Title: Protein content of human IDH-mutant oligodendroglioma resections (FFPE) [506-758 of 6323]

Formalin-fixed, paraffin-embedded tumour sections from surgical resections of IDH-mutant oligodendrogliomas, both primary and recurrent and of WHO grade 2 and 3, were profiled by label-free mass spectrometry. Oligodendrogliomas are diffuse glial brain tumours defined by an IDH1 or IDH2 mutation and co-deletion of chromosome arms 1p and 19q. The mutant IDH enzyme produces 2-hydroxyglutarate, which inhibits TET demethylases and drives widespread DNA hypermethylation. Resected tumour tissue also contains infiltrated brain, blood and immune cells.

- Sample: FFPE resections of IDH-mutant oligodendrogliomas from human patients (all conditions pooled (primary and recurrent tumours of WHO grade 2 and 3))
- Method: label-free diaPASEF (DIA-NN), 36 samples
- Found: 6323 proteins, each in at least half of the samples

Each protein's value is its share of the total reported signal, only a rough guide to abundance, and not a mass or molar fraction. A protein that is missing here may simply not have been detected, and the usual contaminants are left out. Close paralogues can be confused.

506. Tripeptidyl-peptidase 1 (TPP1) | 0.033%
507. Ankyrin-2 (ANK2) | 0.033%
508. Epidermal growth factor receptor (EGFR) | 0.033%
509. Large ribosomal subunit protein eL18 (RPL18) | 0.033%
510. Tropomodulin-2 (TMOD2) | 0.033%
511. Dual specificity mitogen-activated protein kinase kinase 1 (MAP2K1) | 0.033%
512. PRA1 family protein 3 (ARL6IP5) | 0.033%
513. Cell division control protein 42 homolog (CDC42) | 0.033%
514. ATP synthase F(1) complex subunit delta, mitochondrial (ATP5F1D) | 0.033%
515. GTPase KRas (KRAS) | 0.033%
516. Lysosome-associated membrane glycoprotein 1 (LAMP1) | 0.033%
517. Bleomycin hydrolase (BLMH) | 0.033%
518. AP-2 complex subunit sigma (AP2S1) | 0.033%
519. Endoplasmin (HSP90B1) | 0.033%
520. Calcium-binding protein 39 (CAB39) | 0.033%
521. Pyruvate dehydrogenase E1 component subunit beta, mitochondrial (PDHB) | 0.033%
522. CYFIP-related Rac1 interactor B (CYRIB) | 0.033%
523. Serine/threonine-protein kinase DCLK2 (DCLK2) | 0.033%
524. Septin-9 (SEPTIN9) | 0.032%
525. Staphylococcal nuclease domain-containing protein 1 (SND1) | 0.032%
526. Sarcoplasmic/endoplasmic reticulum calcium ATPase 2 (ATP2A2) | 0.032%
527. Large ribosomal subunit protein eL13 (RPL13) | 0.032%
528. Flavin reductase (NADPH) (BLVRB) | 0.032%
529. C-1-tetrahydrofolate synthase, cytoplasmic (MTHFD1) | 0.032%
530. Serine/threonine-protein phosphatase PP1-beta catalytic subunit (PPP1CB) | 0.032%
531. Ubiquitin thioesterase OTUB1 (OTUB1) | 0.032%
532. Elongation factor 1-delta (EEF1D) | 0.032%
533. Protein disulfide-isomerase A6 (PDIA6) | 0.032%
534. Septin-8 (SEPTIN8) | 0.032%
535. TAR DNA-binding protein 43 (TARDBP) | 0.032%
536. Prolow-density lipoprotein receptor-related protein 1 (LRP1) | 0.032%
537. T-complex protein 1 subunit eta (CCT7) | 0.032%
538. Cystatin-B (CSTB) | 0.032%
539. Neuron-specific calcium-binding protein hippocalcin (HPCA) | 0.032%
540. Large ribosomal subunit protein uL11m (MRPL11) | 0.032%
541. Catalase (CAT) | 0.032%
542. Neurogranin (NRGN) | 0.032%, detected in 35 of 36
543. RNA-binding protein FUS (FUS) | 0.032%
544. NADH dehydrogenase [ubiquinone] flavoprotein 2, mitochondrial (NDUFV2) | 0.032%
545. Heterogeneous nuclear ribonucleoprotein R (HNRNPR) | 0.032%
546. Small ribosomal subunit protein eS19 (RPS19) | 0.032%
547. Small ribosomal subunit protein RACK1 (RACK1) | 0.032%
548. Dolichyl-diphosphooligosaccharide--protein glycosyltransferase subunit 2 (RPN2) | 0.032%
549. Very long-chain specific acyl-CoA dehydrogenase, mitochondrial (ACADVL) | 0.031%
550. Fatty acid synthase (FASN) | 0.031%
551. Sodium/potassium-transporting ATPase subunit alpha-3 (ATP1A3) | 0.031%
552. Cytochrome c oxidase subunit 5B, mitochondrial (COX5B) | 0.031%
553. Ras-related protein Rab-33B (RAB33B) | 0.031%
554. Proteasome subunit beta type-4 (PSMB4) | 0.031%
555. CLIP-associating protein 2 (CLASP2) | 0.031%
556. P02584 SWISS-PROT:P02584 (Bos taurus) Profilin-1 (Y-FGCZCont00314) | 0.031%
557. Serine/threonine-protein phosphatase 2A activator (PTPA) | 0.031%
558. CD44 antigen (CD44) | 0.031%
559. WD repeat-containing protein 37 (WDR37) | 0.031%
560. Carbonic anhydrase 2 (CA2) | 0.03%
561. Succinate dehydrogenase [ubiquinone] iron-sulfur subunit, mitochondrial (SDHB) | 0.03%
562. Neural cell adhesion molecule 2 (NCAM2) | 0.03%
563. Spectrin beta chain, erythrocytic (SPTB) | 0.03%
564. Histidine-rich glycoprotein (HRG) | 0.03%
565. Guanine nucleotide-binding protein G(I)/G(S)/G(O) subunit gamma-7 (GNG7) | 0.03%
566. Delta(3,5)-Delta(2,4)-dienoyl-CoA isomerase, mitochondrial (ECH1) | 0.03%
567. Dolichyl-diphosphooligosaccharide--protein glycosyltransferase subunit 1 (RPN1) | 0.03%
568. Catenin alpha-2 (CTNNA2) | 0.03%
569. DNA-dependent protein kinase catalytic subunit (PRKDC) | 0.03%
570. WD repeat-containing protein 1 (WDR1) | 0.03%
571. S-formylglutathione hydrolase (ESD) | 0.03%
572. Complement component 1 Q subcomponent-binding protein, mitochondrial (C1QBP) | 0.03%
573. Ketimine reductase mu-crystallin (CRYM) | 0.03%, detected in 34 of 36
574. Polyadenylate-binding protein 1 (PABPC1) | 0.03%
575. Guanine nucleotide-binding protein G(q) subunit alpha (GNAQ) | 0.03%
576. Kinesin-like protein KIF2A (KIF2A) | 0.03%
577. Alpha-actinin-4 (ACTN4) | 0.03%
578. Aldo-keto reductase family 1 member C3 (AKR1C3) | 0.03%
579. Eukaryotic translation initiation factor 1A, Y-chromosomal (EIF1AY) | 0.03%
580. Activator of 90 kDa heat shock protein ATPase homolog 1 (AHSA1) | 0.03%
581. Moesin (MSN) | 0.03%
582. Talin-1 (TLN1) | 0.03%
583. T-complex protein 1 subunit beta (CCT2) | 0.03%
584. Large ribosomal subunit protein eL32 (RPL32) | 0.03%
585. Mannosyl-oligosaccharide glucosidase (MOGS) | 0.029%
586. MARCKS-related protein (MARCKSL1) | 0.029%
587. Sorting nexin-3 (SNX3) | 0.029%
588. Huntingtin-interacting protein 1-related protein (HIP1R) | 0.029%
589. Nck-associated protein 1 (NCKAP1) | 0.029%
590. Adenylyl cyclase-associated protein 1 (CAP1) | 0.029%
591. U1 small nuclear ribonucleoprotein 70 kDa (SNRNP70) | 0.029%
592. Cadherin-2 (CDH2) | 0.029%
593. LIM and SH3 domain protein 1 (LASP1) | 0.029%
594. Guanine nucleotide-binding protein G(s) subunit alpha isoforms XLas (GNAS) | 0.029%
595. Very-long-chain 3-oxoacyl-CoA reductase (HSD17B12) | 0.029%
596. Aminoacyl tRNA synthase complex-interacting multifunctional protein 2 (AIMP2) | 0.029%
597. Eukaryotic translation initiation factor 3 subunit C (EIF3C) | 0.029%
598. Vinculin (VCL) | 0.029%
599. Proteasome subunit beta type-5 (PSMB5) | 0.029%
600. Dihydrolipoyllysine-residue acetyltransferase component of pyruvate dehydrogenase complex, mitochondrial (DLAT) | 0.029%
601. EH domain-containing protein 3 (EHD3) | 0.029%
602. Lon protease homolog, mitochondrial (LONP1) | 0.029%
603. Neurofilament heavy polypeptide (NEFH) | 0.029%, detected in 34 of 36
604. ATP synthase F(0) complex subunit a (MT-ATP6) | 0.028%
605. Heterogeneous nuclear ribonucleoprotein A/B (HNRNPAB) | 0.028%
606. Tubulin polymerization-promoting protein (TPPP) | 0.028%, detected in 35 of 36
607. General transcription factor II-I (GTF2I) | 0.028%
608. Small ribosomal subunit protein uS7 (RPS5) | 0.028%
609. Tricarboxylate transport protein, mitochondrial (SLC25A1) | 0.028%
610. Prosaposin (PSAP) | 0.028%
611. Protein phosphatase 1 regulatory subunit 7 (PPP1R7) | 0.028%
612. Alcohol dehydrogenase class-3 (ADH5) | 0.028%
613. T-complex protein 1 subunit delta (CCT4) | 0.028%
614. Large ribosomal subunit protein eL15 (RPL15) | 0.028%
615. Proteasome subunit alpha type-1 (PSMA1) | 0.028%
616. 2-iminobutanoate/2-iminopropanoate deaminase (RIDA) | 0.028%
617. Transcription intermediary factor 1-beta (TRIM28) | 0.028%
618. ATPase family gene 2 protein homolog B (AFG2B) | 0.028%, detected in 34 of 36
619. 26S proteasome regulatory subunit 8 (PSMC5) | 0.028%
620. 4'-phosphopantetheine phosphatase (PANK4) | 0.028%
621. Glutathione reductase, mitochondrial (GSR) | 0.028%
622. Very-long-chain (3R)-3-hydroxyacyl-CoA dehydratase 3 (HACD3) | 0.028%
623. Platelet-activating factor acetylhydrolase IB subunit beta (PAFAH1B1) | 0.028%
624. Nascent polypeptide-associated complex subunit alpha, muscle-specific form (NACA) | 0.028%
625. Y-box-binding protein 1 (YBX1) | 0.028%
626. 2-oxoglutarate dehydrogenase complex component E1 (OGDH) | 0.028%
627. Four and a half LIM domains protein 1 (FHL1) | 0.028%
628. Barrier-to-autointegration factor (BANF1) | 0.028%
629. Destrin (DSTN) | 0.027%
630. Paralemmin-1 (PALM) | 0.027%
631. Regulator of microtubule dynamics protein 3 (RMDN3) | 0.027%
632. Neuronal-specific septin-3 (SEPTIN3) | 0.027%
633. Serine/threonine-protein phosphatase 2A 56 kDa regulatory subunit delta isoform (PPP2R5D) | 0.027%
634. Crk-like protein (CRKL) | 0.027%
635. Proteasome subunit alpha type-7 (PSMA7) | 0.027%
636. HLA class I histocompatibility antigen, A alpha chain (HLA-A) | 0.027%
637. Heterogeneous nuclear ribonucleoprotein F (HNRNPF) | 0.027%
638. Coronin-2B (CORO2B) | 0.027%
639. Isoleucine--tRNA ligase, cytoplasmic (IARS1) | 0.027%
640. Protein LYRIC (MTDH) | 0.027%
641. Parkinson disease protein 7 (PARK7) | 0.027%
642. Calpain-1 catalytic subunit (CAPN1) | 0.027%
643. Cell adhesion molecule 4 (CADM4) | 0.026%, detected in 35 of 36
644. ATP-dependent RNA helicase DDX1 (DDX1) | 0.026%
645. Ubiquitin-like FUBI-ribosomal protein eS30 fusion protein (FAU) | 0.026%
646. Antithrombin-III (SERPINC1) | 0.026%
647. Calcium/calmodulin-dependent protein kinase type II subunit delta (CAMK2D) | 0.026%
648. Large ribosomal subunit protein eL6 (RPL6) | 0.026%
649. Cancer-related nucleoside-triphosphatase (NTPCR) | 0.026%
650. Glycogenin-1 (GYG1) | 0.026%
651. Neural cell adhesion molecule L1-like protein (CHL1) | 0.026%, detected in 35 of 36
652. Bifunctional phosphoribosylaminoimidazole carboxylase/phosphoribosylaminoimidazole succinocarboxamide synthetase (PAICS) | 0.026%
653. NADH dehydrogenase [ubiquinone] flavoprotein 1, mitochondrial (NDUFV1) | 0.026%
654. Poly(rC)-binding protein 1 (PCBP1) | 0.026%
655. Large ribosomal subunit protein uL15 (RPL27A) | 0.026%
656. Beta-secretase 1 (BACE1) | 0.026%, detected in 34 of 36
657. Small ribosomal subunit protein eS12 (RPS12) | 0.026%
658. Cofilin-1 (CFL1) | 0.026%
659. Protein CutA (CUTA) | 0.026%
660. Signal recognition particle 14 kDa protein (SRP14) | 0.026%
661. Vacuolar protein sorting-associated protein 35 (VPS35) | 0.026%
662. Collagen alpha-3(VI) chain (COL6A3) | 0.026%
663. Protein transport protein Sec23A (SEC23A) | 0.026%
664. Cytoplasmic dynein 1 light intermediate chain 2 (DYNC1LI2) | 0.026%
665. Thioredoxin (TXN) | 0.026%
666. Leucine-rich repeat-containing protein 47 (LRRC47) | 0.026%
667. Calreticulin (CALR) | 0.026%
668. Thiosulfate sulfurtransferase (TST) | 0.026%
669. MICOS complex subunit MIC60 (IMMT) | 0.026%
670. Adenine phosphoribosyltransferase (APRT) | 0.026%
671. RNA-splicing ligase RtcB homolog (RTCB) | 0.026%
672. SPARC (SPARC) | 0.026%, detected in 35 of 36
673. Serine/arginine-rich splicing factor 9 (SRSF9) | 0.026%
674. Eukaryotic translation initiation factor 3 subunit G (EIF3G) | 0.026%
675. Visinin-like protein 1 (VSNL1) | 0.026%, detected in 35 of 36
676. Isocitrate dehydrogenase [NADP] cytoplasmic (IDH1) | 0.025%
677. cAMP-dependent protein kinase type I-alpha regulatory subunit (PRKAR1A) | 0.025%
678. Methanethiol oxidase (SELENBP1) | 0.025%
679. Lipid droplet-associated hydrolase (LDAH) | 0.025%
680. F-actin-capping protein subunit beta (CAPZB) | 0.025%
681. Neuromodulin (GAP43) | 0.025%
682. Ubiquitin-conjugating enzyme E2 L3 (UBE2L3) | 0.025%
683. Ribosomal protein eS27-like (RPS27L) | 0.025%
684. V-type proton ATPase subunit C 1 (ATP6V1C1) | 0.025%
685. EF-hand domain-containing protein D2 (EFHD2) | 0.025%
686. Protein S100-A8 (S100A8) | 0.025%
687. Large ribosomal subunit protein uL29 (RPL35) | 0.025%
688. BRO1 domain-containing protein BROX (BROX) | 0.025%
689. Ubiquitin carboxyl-terminal hydrolase 5 (USP5) | 0.025%
690. 14-3-3 protein eta (YWHAH) | 0.025%
691. Nucleosome assembly protein 1-like 4 (NAP1L4) | 0.025%
692. S-adenosylmethionine synthase isoform type-2 (MAT2A) | 0.025%
693. Succinate--CoA ligase [GDP-forming] subunit beta, mitochondrial (SUCLG2) | 0.025%
694. N-acetyl-D-glucosamine kinase (NAGK) | 0.025%
695. Large ribosomal subunit protein uL24 (RPL26) | 0.025%
696. Phosphoribosyl pyrophosphate synthase-associated protein 2 (PRPSAP2) | 0.025%
697. Serpin B6 (SERPINB6) | 0.025%
698. Protein kinase C alpha type (PRKCA) | 0.025%
699. Histone-binding protein RBBP7 (RBBP7) | 0.025%
700. RNA-binding protein 14 (RBM14) | 0.025%
701. Immunoglobulin lambda-like polypeptide 5 (IGLL5) | 0.025%, detected in 27 of 36
702. Flotillin-1 (FLOT1) | 0.025%
703. Leucine-rich repeat-containing protein 4B (LRRC4B) | 0.025%
704. Histone H1.5 (H1-5) | 0.025%
705. KH domain-containing, RNA-binding, signal transduction-associated protein 1 (KHDRBS1) | 0.025%
706. Macrophage migration inhibitory factor (MIF) | 0.025%
707. Collagen alpha-1(VI) chain (COL6A1) | 0.025%
708. Ribonuclease inhibitor (RNH1) | 0.025%
709. Splicing factor U2AF 65 kDa subunit (U2AF2) | 0.025%
710. Nestin (NES) | 0.025%
711. Desmin (DES) | 0.025%
712. UBX domain-containing protein 1 (UBXN1) | 0.024%
713. Immunoglobulin heavy constant mu (IGHM) | 0.024%
714. Large ribosomal subunit protein uL18 (RPL5) | 0.024%
715. Eukaryotic translation initiation factor 5 (EIF5) | 0.024%
716. Bcl-2-like protein 13 (BCL2L13) | 0.024%
717. NADH-cytochrome b5 reductase 1 (CYB5R1) | 0.024%
718. Poly(rC)-binding protein 2 (PCBP2) | 0.024%
719. Phenylalanine--tRNA ligase alpha subunit (FARSA) | 0.024%
720. Electron transfer flavoprotein subunit beta (ETFB) | 0.024%
721. Septin-5 (SEPTIN5) | 0.024%
722. Large ribosomal subunit protein eL29 (RPL29) | 0.024%
723. Actin-related protein 2/3 complex subunit 5-like protein (ARPC5L) | 0.024%
724. ATP-dependent RNA helicase DHX15 (DHX15) | 0.024%
725. Synaptotagmin-1 (SYT1) | 0.024%, detected in 34 of 36
726. Lethal(2) giant larvae protein homolog 1 (LLGL1) | 0.024%
727. V-type proton ATPase subunit E 1 (ATP6V1E1) | 0.024%
728. Ubiquitin-like protein NEDD8 (NEDD8) | 0.024%
729. Ras-related protein Rab-6D (RAB6D/RAB6C) | 0.024%
730. 26S proteasome regulatory subunit 10B (PSMC6) | 0.024%
731. ELAV-like protein 1 (ELAVL1) | 0.024%
732. Reticulon-3 (RTN3) | 0.024%
733. Large ribosomal subunit protein eL19 (RPL19) | 0.024%
734. 3-ketoacyl-CoA thiolase, mitochondrial (ACAA2) | 0.024%
735. V-type proton ATPase subunit S1 (ATP6AP1) | 0.024%
736. Vesicle-trafficking protein SEC22b (SEC22B) | 0.024%
737. Mitochondrial carrier homolog 2 (MTCH2) | 0.024%
738. Dihydropteridine reductase (QDPR) | 0.024%
739. Cytochrome c oxidase subunit 4 isoform 1, mitochondrial (COX4I1) | 0.024%
740. Poly(U)-binding-splicing factor PUF60 (PUF60) | 0.024%
741. Drebrin-like protein (DBNL) | 0.024%
742. Erlin-2 (ERLIN2) | 0.024%
743. Stomatin (STOM) | 0.024%
744. Collagen alpha-1(I) chain (COL1A1) | 0.024%
745. Activated RNA polymerase II transcriptional coactivator p15 (SUB1) | 0.024%
746. 26S proteasome non-ATPase regulatory subunit 11 (PSMD11) | 0.024%
747. Calpain small subunit 1 (CAPNS1) | 0.024%
748. Very-long-chain enoyl-CoA reductase (TECR) | 0.024%
749. Microtubule-associated protein 1 light chain 3 beta 2 (MAP1LC3B2/MAP1LC3B) | 0.024%
750. Serine--tRNA ligase, cytoplasmic (SARS1) | 0.024%
751. Protein disulfide-isomerase A4 (PDIA4) | 0.024%
752. Splicing factor 3B subunit 3 (SF3B3) | 0.024%
753. Abl interactor 1 (ABI1) | 0.024%
754. Dihydropyrimidinase-related protein 4 (DPYSL4) | 0.024%
755. Putative hydrolase DDAH2 (DDAH2) | 0.024%
756. Dematin (DMTN) | 0.023%
757. Choline transporter-like protein 1 (SLC44A1) | 0.023%
758. Importin-5 (IPO5) | 0.023%